Protein content of human cerebrospinal fluid from C9orf72 repeat expansion carriers, non-carriers and people with ALS or FTD [1-196 of 1181]

Cerebrospinal fluid was collected by lumbar puncture from adults. They included people with amyotrophic lateral sclerosis (ALS) or frontotemporal dementia (FTD), either sporadic or caused by a C9orf72 hexanucleotide repeat expansion, along with asymptomatic relatives who carry the expansion and non-carrier controls. The C9orf72 intronic repeat expansion is the most common inherited cause of both diseases. Proteins were digested and measured by label-free data-independent acquisition mass spectrometry, and all participant groups are pooled here.

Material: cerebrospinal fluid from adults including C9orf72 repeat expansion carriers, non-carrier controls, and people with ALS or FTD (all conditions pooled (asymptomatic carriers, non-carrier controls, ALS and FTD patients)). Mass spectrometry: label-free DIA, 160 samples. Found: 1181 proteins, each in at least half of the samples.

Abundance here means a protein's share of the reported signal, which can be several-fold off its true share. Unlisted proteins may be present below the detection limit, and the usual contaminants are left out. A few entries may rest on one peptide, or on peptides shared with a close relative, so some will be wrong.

Symbol,Share (%),Found in
ALB,36,160/160
PTGDS,7.4,160/160
TTR,3.9,160/160
IGHG1,3.9,160/160
IGHG3,3.6,160/160
CST3,3.6,160/160
APOE,3.2,160/160
TF,3.2,160/160
SERPINA1,2.4,160/160
APOD,1.7,160/160
IGHG2,1.6,160/160
APOA1,1.5,160/160
IGLL5,1.3,160/160
IGKC,1.2,160/160
CLU,1,160/160
HPX,0.72,160/160
SERPINA3,0.6,160/160
IGHA1,0.59,160/160
ORM1,0.56,160/160
C3,0.54,160/160
AGT,0.48,160/160
IGLC3,0.47,160/160
B2M,0.46,160/160
HP,0.36,160/160
SERPINF1,0.35,160/160
GC,0.32,160/160
APLP1,0.3,160/160
IGKV3-20,0.29,160/160
SERPING1,0.28,160/160
KLK6,0.28,160/160
IGKV3-7,0.28,160/160
DKK3,0.27,160/160
A2M,0.25,160/160
APOH,0.25,160/160
C4B,0.25,160/160
IGHG4,0.24,160/160
CHGB,0.21,160/160
GSN,0.2,160/160
AHSG,0.2,160/160
RNASE1,0.19,160/160
FBLN1,0.19,160/160
A1BG,0.19,160/160
AZGP1,0.18,160/160
ORM2,0.18,160/160
SERPINC1,0.17,160/160
IGHV3-7,0.17,160/160
ENPP2,0.17,160/160
NBL1,0.17,160/160
CNDP1,0.17,160/160
APOA2,0.17,160/160
IGFBP7,0.16,160/160
CP,0.16,160/160
KNG1,0.15,160/160
PSAP,0.15,160/160
EFEMP1,0.15,160/160
CFB,0.14,160/160
FN1,0.14,160/160
IGKV4-1,0.13,160/160
IGFBP6,0.13,160/160
CHGA,0.12,160/160
SCRG1,0.12,160/160
OGN,0.12,160/160
SPP1,0.12,160/160
FGB,0.12,160/160
APOA4,0.12,160/160
CLSTN1,0.11,160/160
CNTN1,0.11,160/160
CHL1,0.11,160/160
PRNP,0.11,160/160
THY1,0.11,160/160
IGKV2-40/IGKV2D-40,0.1,160/160
PLTP,0.1,160/160
PLG,0.1,160/160
LGALS3BP,0.099,160/160
VTN,0.099,160/160
APP,0.095,160/160
NCAN,0.095,160/160
NPC2,0.094,160/160
IGHV3-72,0.094,160/160
NCAM1,0.09,160/160
C1S,0.09,160/160
RBP4,0.09,160/160
FRMPD1,0.088,160/160
HRG,0.086,160/160
NRCAM,0.084,160/160
NELL2,0.082,160/160
IGHV4-34,0.081,160/160
SCG3,0.081,160/160
SPARCL1,0.079,160/160
IGFBP2,0.078,160/160
CLEC3B,0.076,160/160
EPHA4,0.076,160/160
CD59,0.075,160/160
SERPIND1,0.075,160/160
CTSD,0.075,160/160
CFH,0.074,160/160
NTM,0.074,160/160
MAN1B1,0.073,160/160
CD14,0.073,160/160
C1QC,0.073,160/160
BCAN,0.073,160/160
AMBP,0.07,160/160
C1QB,0.069,160/160
C7,0.069,160/160
SOD3,0.068,160/160
LSAMP,0.068,160/160
IGKV3-11,0.066,160/160
RELN,0.065,160/160
SERPINF2,0.065,160/160
CAMK2B,0.062,160/160
C4A,0.06,160/160
FGG,0.059,160/160
UBB/UBC/RPS27A/…,0.059,160/160
P0DOX7,0.058,160/160
SEZ6,0.056,160/160
C9,0.056,160/160
GM2A,0.056,160/160
LRG1,0.056,160/160
IGLV1-47,0.056,160/160
LAMP2,0.055,160/160
SOD1,0.054,160/160
CPE,0.054,160/160
DAG1,0.054,160/160
ITIH4,0.053,160/160
IGHV3-74,0.051,160/160
SIRPA,0.051,160/160
CD44,0.051,160/160
AFM,0.051,160/160
FGA,0.05,160/160
NPTX1,0.049,160/160
IGF2,0.048,160/160
CHI3L1,0.048,160/160
FAM3C,0.048,160/160
CUTA,0.047,160/160
CDH13,0.046,160/160
LUM,0.046,160/160
IGHV3-30/IGHV3-30-5,0.045,160/160
F2,0.045,160/160
IGHV1-2,0.045,160/160
IGKV2D-24/IGKV2-24,0.045,160/160
IGKV1-5,0.044,160/160
PTPRN,0.044,160/160
SLIT1,0.044,160/160
PTPRZ1,0.043,160/160
NPTXR,0.042,160/160
IGKV3D-20,0.042,160/160
SCG2,0.041,160/160
PAM,0.041,160/160
SEZ6L,0.041,160/160
PROS1,0.041,160/160
PCOLCE,0.04,160/160
LMAN2,0.04,160/160
NEGR1,0.04,160/160
F12,0.038,160/160
CRTAC1,0.037,160/160
APOC3,0.036,160/160
CFI,0.035,160/160
PIK3IP1,0.035,160/160
VGF,0.035,160/160
PEBP1,0.034,160/160
OMG,0.034,160/160
C1R,0.033,160/160
ITIH2,0.033,160/160
PEBP4,0.033,160/160
P0DOX2,0.033,160/160
PGLYRP2,0.032,160/160
COL6A1,0.032,160/160
FAT2,0.032,160/160
C1QA,0.031,160/160
APOC1,0.031,160/160
HBB,0.031,160/160
ECM1,0.03,160/160
IGHV6-1,0.03,160/160
CADM4,0.03,160/160
DMRT2,0.03,118/160
SERPINA6,0.03,160/160
ATP6AP1,0.029,160/160
IGKV1D-33/IGKV1-33,0.029,160/160
IGSF8,0.029,160/160
PKM,0.028,160/160
CDH2,0.028,160/160
OPCML,0.027,160/160
PCSK1N,0.027,160/160
LYNX1,0.027,160/160
SELENOP,0.027,160/160
SPARC,0.027,160/160
CNTN2,0.027,160/160
ITIH1,0.026,160/160
LDHB,0.026,160/160
IGHM,0.026,160/160
LYZ,0.025,160/160
SPECC1,0.023,146/160
APLP2,0.023,160/160
SERPINI1,0.023,160/160
CADM3,0.023,160/160
ADAM22,0.022,160/160

Albumin leads the list, followed by prostaglandin-H2 D-isomerase (beta-trace) and transthyretin. Beta-trace is made largely in the leptomeninges and transthyretin in the choroid plexus, and both are classic markers of cerebrospinal fluid. Plasma-derived proteins such as immunoglobulins, transferrin and alpha-1-antitrypsin sit alongside cystatin C, apolipoproteins E and D, and brain-derived proteins such as APLP1, secretogranin-1 and kallikrein-6. Because patients and healthy participants are combined, the ranking reflects a mixed cohort rather than any single clinical state. Values are each protein's share of the total measured signal, not absolute concentrations. Some samples were prepared in duplicate, so the replicates come from fewer individuals and are not all independent.